Cathepsin F (CTSF) in Homo sapiens

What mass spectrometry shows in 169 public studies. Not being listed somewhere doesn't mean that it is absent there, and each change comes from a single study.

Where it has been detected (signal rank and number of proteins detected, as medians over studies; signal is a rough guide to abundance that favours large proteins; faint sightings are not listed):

- lens capsule  rank 90 of 680 (2 studies, 74 to 110)
- arterial media  rank 160 of 670 (1 study)
- cardiac organoids  rank 760 of 6600 (1 study)
- vitreous humor  rank 250 of 600 (4 studies, 220 to 310)
- semen  rank 290 of 780 (1 study)
- sperm  rank 700 of 3300 (8 studies, middle half 510 to 1100)
- cerebrospinal fluid  rank 420 of 1000 (15 studies, middle half 310 to 450)
- carotid atherosclerotic plaque  rank 880 of 4400 (1 study)
- nucleus pulposus  rank 400 of 830 (1 study)
- aqueous humor  rank 420 of 740 (6 studies, 230 to 520)
- aortic valve  rank 980 of 3800 (1 study)
- anterior lens capsule  rank 1400 of 5500 (1 study)
- blood plasma  rank 560 of 840 (1 study)
- occipital artery  rank 1300 of 4200 (1 study)
- thoracic aorta  rank 1700 of 6800 (1 study)
- NP/inner annulus fibrosus  rank 650 of 990 (1 study)
- tear fluid and conjunctival cells  rank 700 of 1100 (1 study)
- meninges  rank 1400 of 3100 (1 study)
- temporal artery  rank 1700 of 4200 (1 study)
- NCI-H660 cells  rank 2700 of 9500 (1 study)
- tear fluid  rank 1600 of 3000 (5 studies, 530 to 2000)
- carotid artery  rank 1300 of 2200 (1 study)
- adrenal gland  rank 2300 of 6300 (1 study)
- urine  rank 1500 of 2400 (2 studies, 1400 to 1500)
- astrocytes (Homo sapiens with Human immunodeficiency virus 1 with Severe acute respiratory syndrome coronavirus 2)  rank 2300 of 5600 (1 study)
- myocardium  rank 2500 of 6000 (1 study)
- ARPE-19 cells  rank 2900 of 8300 (1 study)
- iPSC-derived astrocytes  rank 2800 of 6900 (2 studies, 1300 to 4300)
- heart  rank 2200 of 4300 (2 studies, 1600 to 2900)
- astrocytes (Homo sapiens with Severe acute respiratory syndrome coronavirus 2)  rank 2600 of 5600 (1 study)
- VCaP cells  rank 2800 of 6300 (2 studies, 1900 to 3800)
- endothelial colony forming cells  rank 3300 of 8300 (1 study)
- cultured adipocytes  rank 2800 of 6000 (1 study)
- astrocytes  rank 2800 of 5600 (1 study)
- left ventricle  rank 2800 of 5000 (3 studies, 2400 to 4000)
- craniopharyngioma  rank 2400 of 3600 (1 study)
- iPSC-derived cardiomyocytes  rank 3300 of 6500 (1 study)
- coronary artery endothelial cells  rank 2800 of 4800 (1 study)
- right atrium  rank 3000 of 5300 (1 study)
- liver  rank 2900 of 5000 (10 studies, middle half 2900 to 3100)
- hepatocytes  rank 2900 of 4800 (4 studies, 2300 to 3300)
- mesangial cells  rank 3500 of 6800 (1 study)
- LGG275 astrocytoma cells  rank 3100 of 5300 (1 study)
- dermal fibroblasts  rank 3400 of 5900 (3 studies, 2100 to 5000)
- frontal cortex  rank 3300 of 5500 (2 studies, 2600 to 4100)
- retinal pigment epithelium  rank 4000 of 7100 (1 study)
- synovial fibroblasts  rank 3700 of 6000 (1 study)
- prostate cancer organoids  rank 4100 of 7100 (1 study)
- 22Rv1 cells  rank 3700 of 5800 (2 studies, 3400 to 4100)
- LNCaP cells  rank 4000 of 6600 (3 studies, 4000 to 4800)
- interventricular septum  rank 3700 of 5400 (1 study)
- metastatic pancreatic ductal adenocarcinoma tumor  rank 4200 of 7000 (1 study)
- induced pluripotent stem cells  rank 4500 of 7900 (1 study)
- BT-549 cells  rank 4300 of 7000 (1 study)
- HUVEC  rank 4900 of 8500 (1 study)
- MDA-MB-231 cells  rank 5100 of 9300 (3 studies, 4800 to 6200)
- aortic endothelial cells  rank 5000 of 8600 (1 study)
- lung endothelial cells  rank 5000 of 8500 (1 study)
- cardiac endothelial cells  rank 5000 of 8400 (1 study)
- breast  rank 4700 of 7300 (1 study)
- lung  rank 5500 of 9800 (2 studies, 5300 to 5600)
- Huh7 cells  rank 5500 of 9800 (3 studies, 4000 to 7600)
- kidney endothelial cells  rank 5100 of 8500 (1 study)
- Ewing sarcoma cells  rank 4800 of 7300 (1 study)
- blood outgrowth endothelial cells  rank 5200 of 8300 (1 study)
- mobilized peripheral blood CD34+ cells  rank 5200 of 8300 (1 study)
- melanoma cells  rank 5000 of 7400 (1 study)
- A549 cells  rank 5300 of 7900 (1 study)
- brain endothelial cells  rank 5500 of 8500 (1 study)
- ovarian tumor  rank 5700 of 8900 (1 study)
- HAP1 cells  rank 5700 of 9000 (2 studies, 5300 to 6100)
- liver endothelial cells  rank 5500 of 8400 (1 study)
- D283 Med cells  rank 6000 of 9600 (1 study)
- SH-SY5Y cells  rank 5700 of 8400 (3 studies, 3400 to 6000)
- COR-L24 cells  rank 5800 of 8500 (1 study)
- prostate cancer cells  rank 6200 of 9600 (1 study)

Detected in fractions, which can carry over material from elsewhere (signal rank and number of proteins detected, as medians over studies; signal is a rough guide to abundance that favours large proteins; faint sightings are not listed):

- LNCaP cells, extracellular vesicles  rank 440 of 3800 (1 study)
- cerebrospinal fluid, extracellular vesicles  rank 270 of 1300 (1 study)
- cerebrospinal fluid, bead-enriched fraction  rank 220 of 880 (1 study)
- MDA-MB-231 cells, culture medium  rank 540 of 2800 (2 studies, 410 to 660)
- HCC4018 cells, culture medium  rank 390 of 1500 (1 study)
- adipose-derived mesenchymal stromal cells, culture medium  rank 650 of 3700 (2 studies, 180 to 1100)
- blood plasma, depleted of abundant proteins  rank 540 of 2600 (2 studies, 480 to 610)
- A549 cells, late endosomes (Homo sapiens with Influenza A virus)  rank 2100 of 7200 (1 study)

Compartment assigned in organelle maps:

- lysosome  U2OS cells
- nucleus (UniProt gives lysosome)  NCI-H1975 cells

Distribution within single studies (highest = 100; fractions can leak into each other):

- prostate cancer cell lines 100, pleura cancer cell lines 50, biliary tract cancer cell lines 44, bone cancer cell lines 42, down to large intestine cancer cell lines 10
- HCC1569 cells 100, BT-549 cells 25, MCF7 cells 17, HCC1937 cells 15, down to LCC2 cells 7
- T47D cells 100, MDA-MB-157 cells 54, SUM149PT cells 39, HCC38 cells 32, down to MCF7 cells 20
- HCC2157 cells 100, HCC1599 cells 64, MDA-MB-468 cells 61, BT-549 cells 58, down to SUM185PE cells 54
- SK-MEL-3 cells 100, SK-MEL-1 cells 29, A375 cells 20, G-361 cells 16, down to SH-4 cells 11
- NCI-H1437 cells culture medium 100, NCI-H1975 cells culture medium 25, NCI-H23 cells culture medium 14
- fractions of MDA-MB-231 cells: small extracellular vesicles 100, large extracellular vesicles 21, motile vesicles 10, blebbisomes 7

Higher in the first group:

- long-term zinc treatment vs untreated, in human 22Rv1 prostate cancer cells: 41x (n=3)
- 22Rv1 prostate cancer cells vs benign RWPE-1 cells, both in MEM, in human 22Rv1 prostate cancer cells vs human RWPE-1 benign prostate epithelial cells: 1.5x (n=3)
- HIV-1 and SARS-CoV-2 co-infection vs mock, in primary human brain astrocytes cultured from healthy cortical tissue: 1.4x (n=3)
- chloroquine vs untreated, in human Hap1 cells: 4.4x (n=2)
- chloroquine vs untreated, both DDI2 knockout, in human Hap1 cells: 4.2x (n=2)
- LYN knockout vs wild type, in secreted proteins in serum-free conditioned medium of human HS-5 bone marrow stromal cells: quantified only in LYN KO (n=3)
- replicative senescent vs proliferative, in NP-40-soluble fraction of human IMR90 lung fibroblasts: 3x (n=4)
- imatinib-resistant ImR vs parental K562, both drug-free, in human K562 chronic myeloid leukemia cells and their imatinib-resistant derivative ImR: 1.7x (n=4)
- LNCaP prostate cancer cells vs benign RWPE-1 cells, both in MEM, in human LNCaP prostate cancer cells vs human RWPE-1 benign prostate epithelial cells: 1.7x (n=3)
- day 15 of differentiation vs day 0, wild type, in human LUHMES cells differentiated towards neurons in culture: 2.6x (n=3)
- RMC-7977 (168 h) vs DMSO, in human PANC-1 pancreatic cancer cells: 1.8x (n=3)
- crenolanib vs PDGFB, in conditioned medium of human pancreatic stellate cells: 1.8x (n=3)
- 5 uM brequinar (24 h) vs DMSO, in human PaTu-8988T pancreatic cancer cells: 1.7x (n=3)
- day 3 vs day 0 of neuronal induction, 2D culture, in human ReNcell neural stem cells differentiated into neurons: 2.4x (n=2)
- day 8 vs day 0 of neuronal induction, 2D culture, in human ReNcell neural stem cells differentiated into neurons: 1.7x (n=2)
- day 18 vs day 0 of neuronal induction, 2D culture, in human ReNcell neural stem cells differentiated into neurons: 2.8x (n=2)
- day 18 vs day 0 of neuronal induction, 3D culture, in human ReNcell neural stem cells differentiated into neurons: 1.7x (n=2)
- palbociclib 6 days vs 2 days, in human RPE1 cells arrested in G1 with palbociclib: 2x (n=3)
- TA shRNA knockdown vs no knockdown, both with doxycycline for 9 days, in human WaGa Merkel cell carcinoma cells: 1.8x (n=3)

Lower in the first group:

- adrenocortical tumour vs normal adrenal tissue, in adrenal gland tissue from children: 1.9x (n=32)
- LPS (24 h) vs untreated, in differentiated polarized monolayers of human ARPE-19 cells: 1.3x (n=3)
- C7 (10 µM, 1 h) vs DMSO, both stimulated with bFGF, in human D425 medulloblastoma cells: 1.4x (n=3)
- rosiglitazone vs solvent control, in adipocytes differentiated in culture from stromal vascular fraction cells of human subcutaneous adipose tissue: 3.4x (n=7)
- 3D bioreactor vs 2D plate culture, exomeres, in conditioned medium of human DiFi colorectal cancer cells: quantified only in Exomere 2D (n=3)
- elesclomol with CuCl2 vs vehicle (DMSO), in human HT-1080 fibrosarcoma cells: 1.4x (n=3)
- iPSC 201B7 vs parental dermal fibroblasts, in human induced pluripotent stem cells 201B7 vs human dermal fibroblasts HDF1388 in culture: quantified only in Fibroblasts (n=3)
- aneurysm tissue without thrombus vs control aorta, in infrarenal abdominal aorta tissue from human adults: 2.8x (n=5)
- day 17 of differentiation vs day 0, in human induced pluripotent stem cells differentiated into keratinocytes in culture: 1.9x (n=5)
- hepatocellular carcinoma tumor vs adjacent non-tumor tissue, in liver tissue from patients with hepatocellular carcinoma: 5x (n=124)
- compound T (48 h) vs DMSO, in human LNCaP cells: 1.8x (n=3)
- doxycycline-induced expanded PABPN1 (Ala16) vs vehicle, in cytosolic fraction of human MB135 myoblasts with inducible PABPN1 Ala16: 1.5x (n=3)
- 12 h after enzymatic dissociation vs undissociated monolayer, in human induced pluripotent stem cell-derived retinal pigment epithelium monolayers: 1.8x (n=3)
- 48 h after enzymatic dissociation vs undissociated monolayer, in human induced pluripotent stem cell-derived retinal pigment epithelium monolayers: 1.9x (n=3)
- palbociclib alone (enlarged) vs palbociclib plus Torin1 for 6 days, in human RPE1 cells arrested in G1 with palbociclib: 1.4x (n=3)
- enlarged cells vs contact-inhibited cells, both in palbociclib for 6 days, in human RPE1 cells arrested in G1 with palbociclib: 3.2x (n=3)
- 10 µM TBBPA vs DMSO (8 days), in in vitro differentiated human SGBS adipocytes: 1.6x (n=4)
- 10 µM TCBPA vs DMSO (8 days), in in vitro differentiated human SGBS adipocytes: 2x (n=4)
- VZV infection (22 h) vs uninfected, in human SK-N-BE2 neuroblastoma cells: quantified only in uninfected (n=4)

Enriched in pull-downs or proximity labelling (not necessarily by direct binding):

- HA-calnexin pull-down vs HA tag alone, mock-infected, in anti-HA pull-downs from human A549 cells constitutively expressing HA-tagged proteins: quantified only in CNX mock (n=4)
- N3pSof probe (100 µM) vs DMSO, in probe-labelled protein enrichments from human HEK293T cells: quantified only in N3pSof 100 µM (n=4)
- N3pSof probe (200 µM) vs DMSO, in probe-labelled protein enrichments from human HEK293T cells: quantified only in N3pSof 200 µM (n=4)
- wild-type envelope pull-down vs control pull-down, in anti-FLAG pull-downs from human Huh7 cells expressing FLAG-tagged dengue virus envelope protein: quantified only in Huh7 WT E (n=3)
- 3D spheres enriched for cancer stem cells vs adherent 2D culture, in primary high-grade serous ovarian cancer cells derived from patient ascites and cultured ex vivo: 2.1x (n=10)

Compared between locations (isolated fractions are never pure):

- late vs early endosomes, infected without amphotericin B, in Homo sapiens A549 cells: 2.2x higher (n=3)
- extracellular vesicles vs input CSF, in Homo sapiens cerebrospinal fluid: 3.4x higher (n=2, technical repeats)
- left atrium vs left ventricle, in human heart tissue biopsies from patients undergoing mitral valve surgery: 4.7x lower (n=3)
- MoVes vs small EVs, in extracellular vesicles from human MDA-MB-231 breast cancer cells: 9.5x lower (n=3)